# PF3D7_0926200, Uncharacterized protein, Plasmodium falciparum

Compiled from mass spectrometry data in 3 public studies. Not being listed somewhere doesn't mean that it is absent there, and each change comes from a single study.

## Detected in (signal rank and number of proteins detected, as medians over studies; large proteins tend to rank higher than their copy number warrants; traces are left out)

* gametocytes — no. 2100 of 4300 (1 study)
* cultured cells — no. 2100 of 3800 (2 studies, 1900 to 2200)
* asexual blood stage (Plasmodium falciparum with Homo sapiens) — no. 3000 of 5900 (1 study)